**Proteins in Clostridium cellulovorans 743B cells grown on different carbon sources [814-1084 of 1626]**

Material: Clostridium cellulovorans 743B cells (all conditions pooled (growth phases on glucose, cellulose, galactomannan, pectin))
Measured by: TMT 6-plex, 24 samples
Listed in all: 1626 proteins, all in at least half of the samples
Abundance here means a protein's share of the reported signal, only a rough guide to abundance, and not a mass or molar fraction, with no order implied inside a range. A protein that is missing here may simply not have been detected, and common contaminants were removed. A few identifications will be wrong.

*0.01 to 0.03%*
302575818 (Beta-galactosidase); 302575828 (uncharacterized protein family UPF0133); 302575836 (putative ABC transporter, permease protein); 302575840 (Carboxypeptidase Taq); 302575849 (peptidase M42 family protein); 302575884 (Uroporphyrin-III C/tetrapyrrole (Corrin/Porphyrin) methyltransferase); 302575902 (Domain of unknown function DUF1836); 302575903 (2C-methyl-D-erythritol 2,4-cyclodiphosphate synthase); 302575940 (hypothetical protein Clocel_0164); 302575941 (helix-turn-helix domain protein); 302575959 (transcriptional regulator, AraC family); 302575964 (acetyl-CoA acetyltransferase); 302576012 (dihydrofolate reductase region); 302576062 (Methyltransferase type 12); 302576074 (hypothetical protein Clocel_0306); 302576078 (Ig domain protein group 2 domain protein); 302576088 (protein of unknown function DUF445); 302576090 (hydrolase, TatD family); 302576097 (putative lipoprotein); 302576112 (anaerobic ribonucleoside-triphosphate reductase activating protein); 302576114 (transcriptional regulator, ArsR family).
302576126 (excinuclease ABC, B subunit); 302576141 (PHP domain protein); 302576146 (transcriptional regulator, LacI family); 302576176 (Chorismate mutase, type II); 302576262 (cyclase family protein); 302576317 (capsular exopolysaccharide family); 302576330 (DEAD/DEAH box helicase domain protein); 302576347 (protein of unknown function DUF445); 302576352 (peptide methionine sulfoxide reductase); 302576367 (ABC-2 type transporter); 302576369 (glycosyl transferase family 2); 302576380 (SMC domain protein); 302576381 (signal peptidase I); 302576389 (hypothetical protein Clocel_0630); 302576408 (tryptophanyl-tRNA synthetase); 302576434 (hypothetical protein Clocel_0675); 302576443 (thiazole biosynthesis protein ThiH); 302576467 (Cof-like hydrolase); 302576469 (degV family protein); 302576484 (amino acid adenylation domain protein); 302576490 (preprotein translocase, SecG subunit).
302576509 (DNA-cytosine methyltransferase); 302576561 (hypothetical protein Clocel_0803); 302576568 (transcription activator effector binding); 302576645 (3-Oxoacyl-(acyl-carrier-protein (ACP)) synthase III domain-containing protein); 302576729 (hypothetical protein Clocel_0975); 302576751 (Dockerin type 1); 302576755 (sulfite reductase, subunit B); 302576772 (glycoside hydrolase family 1); 302576788 (Glycine hydroxymethyltransferase); 302576827 (hemerythrin-like metal-binding protein); 302576831 (regulatory protein ArsR); 302576858 (lipolytic protein G-D-S-L family); 302576861 (Type I site-specific deoxyribonuclease); 302576863 (Site-specific DNA-methyltransferase (adenine-specific)); 302576919 (Dockerin type 1); 302576930 (protein of unknown function UPF0047); 302576951 (exsB protein); 302576956 (nitroreductase); 302577000 (transketolase); 302577006 (hypothetical protein Clocel_1263); 302577029 (degV family protein).
302577038 (ErfK/YbiS/YcfS/YnhG family protein); 302577061 (acetolactate synthase, small subunit); 302577070 (serine O-acetyltransferase); 302577072 (phospholipid/glycerol acyltransferase); 302577112 (UvrD/REP helicase); 302577120 (non-canonical purine NTP pyrophosphatase, rdgB/HAM1 family); 302577130 (basic membrane lipoprotein); 302577137 (hypothetical protein Clocel_1396); 302577161 (LPXTG-motif cell wall anchor domain protein); 302577182 (RNA modification enzyme, MiaB family); 302577194 (CBS domain containing protein); 302577252 (Heparinase II/III family protein); 302577260 (copper-translocating P-type ATPase); 302577268 (transcriptional regulator, MarR family); 302577269 (L-lactate dehydrogenase); 302577273 (peptidase S11 D-alanyl-D-alanine carboxypeptidase 1); 302577294 (orotate phosphoribosyltransferase); 302577296 (GCN5-related N-acetyltransferase); 302577319 (tRNA (guanine-N(7)-)-methyltransferase); 302577325 (polar amino acid ABC transporter, inner membrane subunit); 302577344 (hypothetical protein Clocel_1609).
302577345 (phosphoribosylformylglycinamidine synthase); 302577352 (phosphoribosylamine/glycine ligase); 302577354 (Nucleoside-diphosphate kinase); 302577361 (amidohydrolase); 302577362 (pseudouridine synthase, RluA family); 302577388 (H+transporting two-sector ATPase C subunit); 302577391 (Vacuolar H+transporting two-sector ATPase F subunit); 302577408 (PHP domain protein); 302577410 (dihydropteroate synthase); 302577413 (hypothetical protein Clocel_1681); 302577419 (aminotransferase class IV); 302577424 (MCP methyltransferase, CheR-type); 302577432 (FlgN family protein); 302577434 (flagellar hook-associated protein 3); 302577440 (flagellar hook-associated 2 domain-containing protein); 302577449 (type III secretion apparatus H+-transporting two-sector ATPase); 302577463 (flagellar biosynthesis protein FlhA); 302577464 (flagellar biosynthetic protein FlhF); 302577470 (fagellar hook-basal body protein); 302577492 (alanine racemase domain protein); 302577493 (protein of unknown function DUF552).
302577514 (1-hydroxy-2-methyl-2-(E)-butenyl 4-diphosphate synthase); 302577518 (protein of unknown function DUF448); 302577524 (riboflavin biosynthesis protein RibF); 302577527 (peptidase M16 domain protein); 302577529 (aspartate kinase); 302577541 (metal dependent phosphohydrolase); 302577546 (MgsA AAA+ ATPase-like); 302577569 (aminodeoxychorismate lyase); 302577570 (O-methyltransferase family 3); 302577584 (two component transcriptional regulator, winged helix family); 302577601 (guanylate kinase); 302577603 (phosphopantothenoylcysteine decarboxylase/phosphopantothenate/cysteine ligase); 302577606 (methionyl-tRNA formyltransferase); 302577609 (protein serine/threonine phosphatase); 302577618 (methyltransferase); 302577626 (ribosomal protein L32); 302577640 (ribosome biogenesis GTP-binding protein YlqF); 302577668 (Polyprenyl synthetase); 302577670 (hemolysin A); 302577672 (arginine repressor, ArgR); 302577676 (protein of unknown function DUF1696).
302577717 (Hsp33 protein); 302577738 (ribosomal protein L35); 302577742 (tRNA/rRNA methyltransferase (SpoU)); 302577745 (glutamyl-tRNA(Gln) amidotransferase, C subunit); 302577763 (DNA mismatch repair protein MutS); 302577799 (Coproporphyrinogen dehydrogenase); 302577814 (Holliday junction DNA helicase RuvA); 302577817 (hypothetical protein Clocel_2086); 302577839 (anti-sigma-factor antagonist); 302577848 (O-antigen polymerase); 302577850 (TPR repeat-containing protein); 302577857 (peptidase U32); 302577868 (S-adenosylmethionine decarboxylase proenzyme); 302577869 (hydroxymethylbutenyl pyrophosphate reductase); 302577871 (HI0933 family protein); 302577897 (nicotinate-nucleotide pyrophosphorylase); 302577899 (uncharacterized protein family UPF0029, Impact, N-terminal); 302577902 (protein of unknown function DUF28); 302577925 (oxidoreductase domain protein); 302577930 (glycosyl transferase group 1); 302577932 (glutamate-1-semialdehyde-2,1-aminomutase).
302577935 (porphobilinogen deaminase); 302577938 (nicotinate-nucleotide/dimethylbenzimidazole phosphoribosyltransferase); 302577951 (cobyrinic acid a,c-diamide synthase); 302577956 (precorrin-2 C20-methyltransferase); 302577957 (precorrin-6y C5,15-methyltransferase (decarboxylating), CbiE subunit); 302577968 (hypothetical protein Clocel_2240); 302577979 (polysaccharide deacetylase); 302578003 (phosphopantetheine-binding); 302578081 (DNA topoisomerase (ATP-hydrolyzing)); 302578083 (hypothetical protein Clocel_2379); 302578090 (UDP-N-acetyl-D-glucosamine 2-epimerase, UDP-hydrolysing); 302578101 (methyl-accepting chemotaxis sensory transducer); 302578106 (iron-containing alcohol dehydrogenase); 302578137 (hypothetical protein Clocel_2436); 302578183 (amino acid adenylation domain protein); 302578186 (ABC transporter transmembrane region); 302578188 (amino acid adenylation domain protein); 302578207 (Beta-galactosidase); 302578211 (glycoside hydrolase clan GH-D); 302578215 (arsenate reductase and related); 302578264 (alpha-L-arabinofuranosidase domain protein).
302578309 (Domain of unknown function DUF1905); 302578319 (phosphopantetheine-binding); 302578322 (phosphopantetheine-binding); 302578329 (3-Oxoacyl-(acyl-carrier-protein (ACP)) synthase III domain-containing protein); 302578345 (RNA methyltransferase, TrmA family); 302578385 (Sialate O-acetylesterase); 302578414 (dephospho-CoA kinase); 302578428 (pseudouridine synthase, RluA family); 302578431 (metal dependent phosphohydrolase); 302578438 (ribonuclease, Rne/Rng family); 302578465 (two component transcriptional regulator, winged helix family); 302578469 (Sel1 domain protein repeat-containing protein); 302578482 (GTP cyclohydrolase I); 302578497 (thiamine biosynthesis protein ThiC); 302578504 (cellulosome anchoring protein cohesin region); 302578545 (Polyphosphate kinase); 302578546 (methylglyoxal synthase); 302578548 (nitrogen regulatory protein P-II); 302578554 (sulfate transporter); 302578566 (transcriptional regulator, RpiR family); 302578605 (SAM dependent methyltransferase).
302578613 (ABC transporter related); 302578614 (methyl-accepting chemotaxis sensory transducer); 302578641 (GMP synthase, large subunit); 302578673 (metalloendopeptidase, glycoprotease family); 302578676 (FAD-dependent pyridine nucleotide-disulphide oxidoreductase); 302578690 (nitroreductase); 302578706 (uncharacterized protein family UPF0079, ATPase); 302578707 (peptidase M22 glycoprotease); 302578711 (peptide chain release factor 2); 302578726 (ATPase, F1 complex, delta/epsilon subunit-like); 302578732 (ATP synthase F0, C subunit); 302578755 (Ig domain protein group 2 domain protein); 302578763 (D-alanine/D-alanine ligase); 302578773 (4-diphosphocytidyl-2C-methyl-D-erythritol kinase); 302578809 (phenazine biosynthesis protein PhzF family); 302578810 (phosphopantetheine-binding); 302578813 (peptidase C45 acyl-coenzyme A:6-aminopenicillanic acid acyl-transferase); 302578814 (UDP-N-acetylglucosamine 2-epimerase); 302578819 (protein of unknown function DUF201); 302578823 (hypothetical protein Clocel_3148); 302578826 (Pyridoxal-5'-phosphate-dependent protein beta subunit).
302578862 (heat shock protein DnaJ domain protein); 302578882 (protein of unknown function DUF815); 302578896 (hypothetical protein Clocel_3222); 302578918 (peptidase domain protein); 302578926 (GCN5-related N-acetyltransferase); 302578977 (phenazine biosynthesis protein PhzF family); 302578978 (CheW domain protein); 302579095 (hybrid cluster protein); 302579109 (peptidase S8 and S53 subtilisin kexin sedolisin); 302579129 (protein of unknown function DUF214); 302579133 (hemerythrin-like metal-binding protein); 302579186 (hypothetical protein Clocel_3522); 302579250 (helix-turn-helix domain protein); 302579273 (Na+/H+ antiporter NhaA); 302579291 (hypothetical protein Clocel_3632); 302579315 (Xylan 1,4-beta-xylosidase); 302579320 (Cellulase); 302579328 (Undecaprenyl-phosphate glucose phosphotransferase); 302579334 (FAD-dependent pyridine nucleotide-disulphide oxidoreductase); 302579341 (Tetratricopeptide TPR_1 repeat-containing protein); 302579342 (deoxyuridine 5'-triphosphate nucleotidohydrolase Dut).
302579354 (putative cinnamoyl ester hydrolase); 302579396 (ribosomal protein S12); 302579415 (hypothetical protein Clocel_3757); 302579427 (pantoate/beta-alanine ligase); 302579441 (putative transcriptional acitvator, Baf family); 302579461 (transcription-repair coupling factor); 302579473 (HAD-superfamily hydrolase, subfamily IA, variant 3); 302579492 (pectate lyase); 302579511 (PUA domain containing protein); 302579563 (quorum-sensing autoinducer 2 (AI-2), LuxS); 302579572 (phosphoribosyl-ATP diphosphatase); 302579579 (ATP phosphoribosyltransferase); 302579590 (DNA topoisomerase III); 302579605 (small GTP-binding protein); 302579657 (hypothetical protein Clocel_4006); 302579669 (hypothetical protein Clocel_4018); 302579673 (Carbohydrate kinase, FGGY-like); 302579676 (hypothetical protein Clocel_4025); 302579694 (carbamoyl-phosphate synthase, large subunit); 302579697 (N-acetyl-gamma-glutamyl-phosphate reductase); 302579760 (peptidase S8 and S53 subtilisin kexin sedolisin).
302579764 (tRNA (5-methylaminomethyl-2-thiouridylate)-methyltransferase); 302579765 (exodeoxyribonuclease III Xth); 302579781 (transcriptional regulator, TetR family); 302579793 (3-oxoacyl-(acyl-carrier-protein) synthase III); 302579796 (2-nitropropane dioxygenase NPD); 302579797 (nitroreductase); 302579810 (alpha/beta hydrolase fold); 302579838 (Radical SAM domain protein); 302579864 (Peroxiredoxin); 302579871 (hypothetical protein Clocel_4222); 302579901 (two component transcriptional regulator, LytTR family); 302579955 (short-chain dehydrogenase/reductase SDR); 302579977 (hypothetical protein Clocel_4332); 302579980 (Lipoprotein LpqB, GerMN domain); 302579985; 302580002 (metal dependent phosphohydrolase); 302580003 (Exonuclease RNase T and DNA polymerase III); 302580023 (methyltransferase GidB); 302580030 (membrane protein insertase, YidC/Oxa1 family).